== Cytochrome P450 97B3, chloroplastic (CYP97B3) in Arabidopsis thaliana ==

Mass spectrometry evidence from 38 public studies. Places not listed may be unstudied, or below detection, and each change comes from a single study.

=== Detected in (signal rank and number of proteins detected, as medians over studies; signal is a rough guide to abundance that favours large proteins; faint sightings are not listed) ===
- seed: #1900 of 7800 (1 study)
- shoot: #1500 of 4400 (5 studies, 170 to 3500)
- rosette: #1300 of 3100 (4 studies, 950 to 1500)
- leaf epidermis: #1500 of 3700 (1 study)
- leaf epidermis (Arabidopsis thaliana with Fusarium graminearum): #1500 of 3600 (1 study)
- leaf: #1400 of 3000 (8 studies, middle half 1200 to 1700)
- seedling: #2000 of 4500 (12 studies, middle half 1500 to 2200)
- seedling (Arabidopsis thaliana with Actinacidiphila cocklensis): #1400 of 2400 (1 study)
- seedling (Arabidopsis thaliana with Actinacidiphila bryophytorum): #1600 of 2400 (1 study)
- whole plant: #2400 of 4600 (5 studies, 1000 to 3800)

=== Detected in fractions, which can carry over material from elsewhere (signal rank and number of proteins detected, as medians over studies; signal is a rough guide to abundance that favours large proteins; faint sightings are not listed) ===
- seed, polysomes: #1500 of 5300 (1 study)
- seed, monosomes: #1800 of 6300 (1 study)

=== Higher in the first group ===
- whole seedlings of Arabidopsis thaliana Col-0 grown 3 days in the dark | 24 h white light vs 0 h (etiolated) | 3.3× (n=3)
- whole seedlings of Arabidopsis thaliana Col-0 grown 3 days in the dark | 48 h white light vs 0 h (etiolated) | 12× (n=3)
- whole seedlings of Arabidopsis thaliana Col-0 grown 3 days in the dark | 72 h white light vs 0 h (etiolated) | 11× (n=3)
- whole seedlings of Arabidopsis thaliana Col-0 grown 3 days in the dark | 96 h white light vs 0 h (etiolated) | 5.5× (n=3)
- Arabidopsis thaliana Col-0 plants | carbon starvation vs control with carbon | 1.6× (n=4)

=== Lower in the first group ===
- 6-day-old Arabidopsis thaliana Col-0 seedlings | lincomycin vs untreated, in Col-0 | 3.5× (n=3)
- Arabidopsis thaliana plants | nitrogen starvation vs control with nitrogen, in atg5 knockout | 1.8× (n=4)

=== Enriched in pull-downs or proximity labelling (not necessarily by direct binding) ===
- anti-GFP pull-downs from three-week-old Arabidopsis thaliana plants | SWP73A-YFP pull-down vs YFP-only control | 3.7× (n=6)
- anti-GFP pull-downs from three-week-old Arabidopsis thaliana plants | SWP73B-YFP pull-down vs YFP-only control | 3.7× (n=6)
- anti-GFP pull-downs from three-week-old Arabidopsis thaliana plants | SWI3D-YFP pull-down vs YFP-only control | 3× (n=3)